## RZ1B (Glycine-rich RNA-binding protein RZ1B) in Arabidopsis thaliana

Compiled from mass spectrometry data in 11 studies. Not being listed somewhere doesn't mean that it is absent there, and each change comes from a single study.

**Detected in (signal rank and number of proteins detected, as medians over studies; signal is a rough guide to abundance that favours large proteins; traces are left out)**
mature pollen — #1300 of 3700 (1 study)
seedling — #3400 of 5400 (2 studies, 3400 to 3500)
whole plant — #5400 of 10000 (1 study)
seed — #5200 of 7800 (1 study)

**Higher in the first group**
leaves of mature rosette of Arabidopsis thaliana; ciaf1-1 mutant vs wild type Col-0: 1.5× (n=2)

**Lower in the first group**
Arabidopsis thaliana plants; nitrogen starvation vs control with nitrogen, in atg7 knockout: 2.7× (n=4)

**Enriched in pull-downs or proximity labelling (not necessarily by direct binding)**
anti-GFP pull-downs from nuclear extracts of induced inflorescences of Arabidopsis thaliana pSPL:SPL-GFP pAP1:AP1-GR ap1 cal plants at 9 days after induction vs nuclear extracts of induced inflorescences of Arabidopsis thaliana pSPL:SPL-GFP pAP1:AP1-GR ap1 cal plants at 9 days after induction; SPL-GFP anti-GFP pull-down vs input: 8.2× (n=4)
oligo(dT) RNA interactome capture pull-downs from leaves of mature Arabidopsis thaliana Col-0 plants; UV crosslinked vs non-crosslinked oligo(dT) capture: quantified only in UV crosslinked (n=4)
streptavidin pull-downs from 10-day-old Arabidopsis thaliana seedlings; ACINUS-TurboID vs TurboID-YFP control: quantified only in ACINUS-TurboID (n=3)
streptavidin pull-downs from 10-day-old Arabidopsis thaliana seedlings; PININ-TurboID vs TurboID-YFP control: 35× (n=3)
streptavidin pull-downs from 10-day-old Arabidopsis thaliana seedlings; SR45-TurboID vs TurboID-YFP control: quantified only in SR45-TurboID (n=3)
anti-GFP pull-downs from total extracts of 10-day-old Arabidopsis thaliana seedlings; ACINUS-VENUS-TurboID pull-down vs YFP-TurboID control pull-down: 2.1× (n=3)